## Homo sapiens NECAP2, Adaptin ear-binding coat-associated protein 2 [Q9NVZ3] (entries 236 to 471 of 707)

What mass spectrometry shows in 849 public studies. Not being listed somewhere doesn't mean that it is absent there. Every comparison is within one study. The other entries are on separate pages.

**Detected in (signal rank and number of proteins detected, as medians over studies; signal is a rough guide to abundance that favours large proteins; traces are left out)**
umbilical cord blood  #1400 of 2200 (1 study)
Hs 766T cells  #1600 of 2700 (1 study)
bone marrow mesenchymal stromal cells  #2200 of 4800 (2 studies, 2100 to 2200)
nasal epithelium ALI culture  #2000 of 4300 (1 study)
thyroid gland  #2000 of 4100 (2 studies, 1800 to 2200)
786-O cells  #1500 of 2200 (1 study)
glioblastoma primary cells  #1800 of 3200 (1 study)
ALL-SIL cells  #1800 of 3300 (1 study)
thoracic aorta  #2600 of 6800 (1 study)
RPMI-8226 cells  #2500 of 6200 (2 studies, 2200 to 2700)
cancer-associated fibroblasts  #2600 of 6700 (2 studies)
Hs 578T cells  #2400 of 5800 (1 study)
Mono-Mac-6 cells  #2400 of 6000 (1 study)
SKOV3-IP1 cells  #2500 of 6300 (1 study)
high-grade glioma  #2100 of 4600 (1 study)
pelvis bone marrow  #2300 of 5500 (1 study)
HGEK-16 gingival keratinocytes (Homo sapiens with Aggregatibacter aphrophilus)  #1800 of 3300 (1 study)
NCI-H1568 cells  #2700 of 7200 (1 study)
SK-MEL-2 cells  #2600 of 6600 (1 study)
RPE1 cells  #2300 of 5100 (2 studies, 1400 to 3100)
SW480 cells  #2800 of 7900 (5 studies, 1700 to 4000)
MOLM-13 cells  #2800 of 7600 (2 studies, 2600 to 3000)
CD34+ hematopoietic stem/progenitor cells  #2700 of 7000 (1 study)
pancreatic neuroendocrine neoplasm  #2700 of 7000 (1 study)
jejunal enteroids  #2600 of 6700 (1 study)
HSB-2 cells  #1800 of 3300 (1 study)
nasal epithelium ALI culture (Homo sapiens with Severe acute respiratory syndrome coronavirus 2)  #2100 of 4300 (1 study)
SK-OV-3 cells  #2100 of 4400 (4 studies, 770 to 3000)
RD cells  #2800 of 7700 (2 studies, 2600 to 3000)
induced pluripotent stem cells  #2800 of 7800 (11 studies, middle half 2600 to 4000)
bone marrow stromal stem cells  #1900 of 3700 (1 study)
jejunal enterocytes  #2500 of 6200 (1 study)
colorectal tumor  #2300 of 5100 (4 studies, 2100 to 2700)
kidney organoids  #2000 of 3800 (2 studies, 1600 to 2400)
astrocytes  #2000 of 4000 (3 studies, 1600 to 2500)
KM12C cells  #2700 of 6800 (1 study)
fibroblasts (Homo sapiens with human cytomegalovirus)  #2600 of 6600 (1 study)
trophoblast stem cells  #2400 of 5200 (2 studies, 2100 to 2600)
internal thoracic artery endothelial cells  #1800 of 3000 (1 study)
Caki-1 cells  #1900 of 3400 (1 study)
DKFZ-BT66 cells  #2500 of 5700 (1 study)
Panc-1 cells  #2600 of 6200 (6 studies, 1400 to 3300)
MCF7 and T47D cells  #2800 of 7400 (1 study)
HGEK-16 gingival keratinocytes  #1800 of 3100 (1 study)
HL-60 cells  #2500 of 5700 (3 studies, 2100 to 3400)
SET-2 cells  #2500 of 5900 (1 study)
bone marrow mesenchymal progenitor cells  #1900 of 3500 (1 study)
NCI-H2030 cells  #2500 of 5600 (2 studies, 2200 to 2800)
EA.hy926 cells  #2900 of 7900 (2 studies, 2300 to 3600)
ovarian carcinoma  #2200 of 4400 (1 study)
SD-1 cells  #2500 of 5700 (1 study)
MD55A3 cells  #2900 of 7700 (1 study)
glioblastoma tumor  #1900 of 3100 (1 study)
Ramos cells  #2500 of 5500 (4 studies, 1500 to 3800)
OCI-AML3 cells  #2400 of 5100 (2 studies, 1800 to 2900)
HAP1 cells  #2800 of 7100 (10 studies, middle half 2200 to 3100)
colorectal adenoma  #2400 of 5200 (2 studies, 2300 to 2500)
HEK293T cells  #2700 of 6300 (30 studies, middle half 2200 to 3200)
SK-N-SH cells (Homo sapiens with Japanese encephalitis virus)  #1900 of 3200 (1 study)
primary hepatocytes  #2500 of 5400 (2 studies, 2400 to 2500)
giant cell tumor of bone cells  #2800 of 7000 (1 study)
ovarian tumor  #2900 of 7300 (3 studies, 2300 to 2900)
HEK293 cells  #2900 of 7100 (31 studies, middle half 2100 to 3300)
articular chondrocytes  #2900 of 7200 (1 study)
KARPAS-45 cells  #2000 of 3400 (1 study)
BT40 cells  #2300 of 4600 (1 study)
MIA PaCa-2 cells  #2700 of 6100 (9 studies, middle half 2100 to 2700)
thymus  #1900 of 3100 (1 study)
A375 cells  #2700 of 6100 (11 studies, middle half 2500 to 2800)
monocytes (Homo sapiens with Zika virus)  #1800 of 2800 (1 study)
pancreatic duct-like organoids  #2500 of 5200 (2 studies, 2300 to 2700)
U-87 MG cells  #3000 of 7900 (2 studies, 2600 to 3400)
A-498 cells  #2500 of 5300 (2 studies, 2300 to 2800)
THP-1 macrophages (Homo sapiens with Vaccinia virus)  #2900 of 7200 (1 study)
epidermis of skin equivalent  #2100 of 3700 (1 study)
LS180 cells  #3600 of 11000 (1 study)
astrocytes (Homo sapiens with Severe acute respiratory syndrome coronavirus 2)  #2600 of 5600 (1 study)
SCC13 cells  #2300 of 4400 (1 study)
head and neck squamous cell carcinoma tumor  #3300 of 9200 (1 study)
CD4+ CAR-T cells  #2500 of 5100 (1 study)
TIG-3 cells  #2800 of 6700 (1 study)
mobilized peripheral blood CD34+ cells  #3200 of 8300 (1 study)
SK-N-SH cells  #2000 of 3300 (1 study)
KM12SM cells  #2800 of 6700 (1 study)
SK-N-SH cells (Homo sapiens with West Nile virus)  #2000 of 3200 (1 study)
DKFZ-BT40 cells  #2600 of 5600 (1 study)
SUIT-2 cells  #1700 of 2500 (1 study)
kidney  #2000 of 3400 (2 studies, 2000 to 2100)
OECM-1 cells  #2800 of 6700 (1 study)
kidney tubules  #2500 of 5000 (1 study)
LS174T cells  #2700 of 6000 (1 study)
valve interstitial cells  #3000 of 7600 (1 study)
podocytes  #1800 of 2700 (2 studies, 1600 to 2000)
breast tumor  #2400 of 4500 (4 studies, 2000 to 2700)
Flp-In 293 cells  #3100 of 7700 (1 study)
renal proximal tubular epithelial cells (Homo sapiens with BK polyomavirus)  #3100 of 7500 (1 study)
PC-3 and PC-3M cells  #1800 of 2600 (1 study)
GSC456 glioblastoma stem cells  #3000 of 7000 (1 study)
olfactory mucosa  #2000 of 3300 (1 study)
GAMG cells  #3000 of 7000 (2 studies, 2800 to 3100)
urinary bladder  #2400 of 4600 (1 study)
SCC61 cells  #2000 of 3300 (1 study)
HK-2 cells (Homo sapiens with Severe acute respiratory syndrome coronavirus 2)  #2300 of 4300 (1 study)
retinal pigment epithelium  #3000 of 7100 (1 study)
OKF6/TERT1 cells  #2300 of 4100 (1 study)
MDA-MB-231 cells  #2500 of 4900 (25 studies, middle half 1800 to 2700)
stratum corneum  #2100 of 3500 (1 study)
DLD-1 cells  #2900 of 6600 (5 studies, 1700 to 3700)
metastatic pancreatic ductal adenocarcinoma tumor  #3000 of 7000 (1 study)
HGEK-16 gingival keratinocytes (Homo sapiens with Aggregatibacter actinomycetemcomitans)  #2100 of 3300 (1 study)
T-REx-293 cells  #3000 of 7100 (2 studies, 2900 to 3100)
pancreatic islets  #3000 of 6900 (1 study)
colon  #2500 of 4800 (3 studies, 1900 to 2800)
Tig120 fibroblasts  #2100 of 3500 (1 study)
293T cells  #3100 of 7600 (1 study)
liver  #2500 of 4800 (14 studies, middle half 2300 to 2800)
HT-1080 cells  #2500 of 5000 (5 studies, 1800 to 3900)
EGI-1 cells  #2700 of 5800 (1 study)
cortical organoids  #2500 of 4800 (1 study)
SK-N-BE(2) cells  #3000 of 6800 (2 studies, 2400 to 3600)
SUM159PT cells  #2700 of 5600 (4 studies, 2300 to 2900)
KG-1a cells  #2800 of 6000 (1 study)
astrocytes (Homo sapiens with Human immunodeficiency virus 1 with Severe acute respiratory syndrome coronavirus 2)  #2700 of 5600 (1 study)
pancreatic ductal adenocarcinoma xenograft (Homo sapiens with Mus musculus)  #1900 of 2800 (1 study)
hepatic progenitor cells  #2100 of 3400 (1 study)
C3A cells  #2100 of 3400 (1 study)
SH-SY5Y cells  #3100 of 7500 (10 studies, middle half 2900 to 3200)
platelets  #2100 of 3500 (3 studies, 2100 to 2700)
renal proximal tubular epithelial cells  #3100 of 7500 (1 study)
HFF-1 cells  #2700 of 5400 (3 studies, 1400 to 3300)
HEK293 Flp-In cells  #3300 of 8400 (1 study)
osteosarcoma cells  #3100 of 7100 (1 study)
HSMM-C3 cells  #2300 of 4100 (1 study)
blood platelets  #2200 of 3700 (2 studies, 2200 to 2300)
iPSC-derived midbrain dopaminergic neurons  #3000 of 6800 (2 studies, 2700 to 3300)
HFFF-TERT fibroblasts (Homo sapiens with Human betaherpesvirus 5)  #3100 of 7000 (2 studies, 2800 to 3300)
HFFF-TERT fibroblasts (Homo sapiens with human cytomegalovirus)  #2800 of 5800 (1 study)
HPAF-II cells  #2100 of 3400 (2 studies, 1300 to 3000)
brainstem  #2300 of 4000 (1 study)
naive pluripotent stem cells  #2400 of 4300 (1 study)
U251 cells  #2700 of 5400 (3 studies, 1700 to 2800)
293T cells (Homo sapiens with Severe acute respiratory syndrome coronavirus 2)  #3200 of 7600 (1 study)
MM6 cells  #2800 of 5900 (1 study)
endometrium  #2300 of 4000 (1 study)
kidney tubulointerstitium  #3000 of 6800 (1 study)
Huh7 cells  #3200 of 7600 (7 studies, 2400 to 3600)
A2780 cells  #3200 of 7300 (3 studies, 1500 to 4000)
BT-549 cells  #3100 of 7000 (3 studies, 2300 to 3100)
trophectoderm-like cells  #3400 of 8600 (1 study)
U2OS cells  #3200 of 7500 (8 studies, middle half 2700 to 4000)
NALM-6 cells  #3400 of 8100 (1 study)
143B cells  #2500 of 4500 (1 study)
Capan-2 cells  #2600 of 4900 (1 study)
A549 cells (Homo sapiens with Severe acute respiratory syndrome coronavirus 2)  #2900 of 6000 (2 studies, 2800 to 3000)
CCRF-CEM cells  #2300 of 3600 (1 study)
Panc 10.05 cells  #2800 of 5500 (1 study)
substantia nigra  #2700 of 5000 (2 studies, 2200 to 3100)
pluripotent stem cells  #2800 of 5600 (1 study)
Caki-2 cells  #2200 of 3300 (1 study)
brain  #2600 of 4900 (2 studies, 2000 to 3300)
EBC-1 cells  #2700 of 5000 (2 studies, 1700 to 3600)
RKO cells  #3200 of 7000 (5 studies, 2300 to 3700)
choroid plexus organoids  #3000 of 6300 (1 study)
proximal tubular epithelial cells  #3100 of 6400 (1 study)
coronary artery smooth muscle cells  #2400 of 3800 (1 study)
SQ20B cells  #2200 of 3200 (1 study)
Huh7 cells (Homo sapiens with Severe acute respiratory syndrome coronavirus 2)  #2900 of 5900 (2 studies, 2300 to 3600)
Calu-3 cells (Homo sapiens with Severe acute respiratory syndrome coronavirus 2)  #3300 of 7400 (3 studies, 2500 to 5100)
hepatocyte-like cells  #2200 of 3300 (1 study)
MUTZ-3 cells  #2500 of 4200 (1 study)
BT-474 cells  #3000 of 6100 (3 studies, 2300 to 3000)
LGG275 astrocytoma cells  #2800 of 5300 (1 study)
P12-ICHIKAWA cells  #2200 of 3300 (1 study)
lung tumor  #3100 of 6600 (3 studies, 2100 to 3300)
placental villi (Homo sapiens with Zika virus)  #2200 of 3200 (1 study)
peripheral blood AML blasts  #2900 of 5500 (1 study)
HepG2 cells  #3300 of 7200 (15 studies, middle half 2700 to 3800)
NCI-H838 cells  #2200 of 3100 (1 study)
ACHN cells  #2300 of 3400 (1 study)
Kasumi-1 cells  #2800 of 5000 (2 studies, 2300 to 3200)
ovarian clear cell carcinoma cells  #3000 of 6100 (1 study)
SK-HEP-1 cells  #2400 of 3600 (1 study)
stem cell-derived cerebral organoids  #2900 of 5600 (1 study)
myoblasts  #2300 of 3400 (1 study)
iPSC-derived cardiomyocyte differentiation culture  #2600 of 4400 (1 study)
A549 cells  #3400 of 7300 (18 studies, middle half 3000 to 3700)
HMC3 cells  #3500 of 8100 (2 studies, 2700 to 4400)
myocardium  #3100 of 6000 (1 study)
HaCaT cells  #3300 of 7100 (4 studies, 2600 to 4100)
PEER cells  #2300 of 3400 (1 study)
SK-N-BE(2)-C cells  #2700 of 4700 (1 study)
MCF10A cells  #3400 of 7200 (5 studies, 3100 to 3600)
testis  #3000 of 5700 (1 study)
prostate cancer cells  #3900 of 9600 (1 study)
JSQ-3 cells  #2300 of 3300 (1 study)
iPSC-derived cardiomyocytes  #3200 of 6500 (3 studies, 1700 to 4500)
MDA-MB-231-LM2 cells  #3000 of 5600 (1 study)
MCF-7 cells  #3400 of 7000 (12 studies, middle half 3000 to 3800)
NCI-H292 cells  #3100 of 6000 (1 study)
A549 cells (Homo sapiens with Simian adenovirus Y25 with Severe acute respiratory syndrome coronavirus 2)  #3200 of 6400 (1 study)
ECRF24 cells  #2300 of 3300 (1 study)
kidney cortex  #3200 of 6200 (1 study)
liver spheroids  #3100 of 5900 (1 study)
femoral artery  #2400 of 3600 (1 study)
HPNE cells  #2800 of 4900 (1 study)
Huh7 xenograft tumor (Homo sapiens with Mus musculus)  #2700 of 4400 (1 study)
NCI-H23 cells  #3100 of 6100 (2 studies, 2300 to 4000)
22Rv1 cells  #3200 of 6300 (4 studies, 1600 to 5000)
NCI-H929 cells  #3800 of 8500 (1 study)
midbrain organoids  #3200 of 6300 (1 study)
THP-1 cells (Homo sapiens with Semliki Forest virus)  #2900 of 4900 (1 study)
cervical squamous cell carcinoma cells  #3300 of 6300 (1 study)
SW620 cells  #3400 of 6800 (3 studies, 2800 to 3600)
hepatocytes  #2800 of 4500 (3 studies, 2500 to 3000)
NB4 cells  #2900 of 4900 (2 studies, 2500 to 3300)
neural stem cells  #3800 of 8400 (2 studies, 3400 to 4200)
HEL92.1.7 cells  #3200 of 5800 (1 study)
pancreatic stroma  #3100 of 5300 (1 study)
N/TERT keratinocytes  #2900 of 4700 (1 study)
cerebral organoids  #3600 of 7200 (4 studies, 3000 to 4200)
colon mucosa  #2700 of 4200 (3 studies, 2000 to 2900)
EOL-1 cells  #3200 of 5900 (1 study)
SNU-423 cells  #3500 of 6600 (1 study)
Ishikawa cells  #3100 of 5400 (2 studies, 2700 to 3500)
NB1 cells  #3900 of 8300 (2 studies, 3400 to 4400)
exocrine pancreas parenchyma  #3300 of 5900 (1 study)
RS4;11 cells  #3300 of 5800 (1 study)
CD34+ bone marrow cells  #2700 of 4100 (1 study)
OCI-Ly1 cells  #3800 of 7900 (1 study)
AGS cells  #3100 of 5300 (3 studies, 2500 to 3200)
WM239A cells  #3600 of 7200 (1 study)
SW1463 cells  #4000 of 8600 (1 study)
HCT116 cells  #3500 of 6700 (19 studies, middle half 3100 to 3700)
Caco-2 cells  #3600 of 7100 (2 studies, 2200 to 5000)
GP2d cells  #3400 of 6200 (1 study)
acute myeloid leukemia cells  #2800 of 4300 (1 study)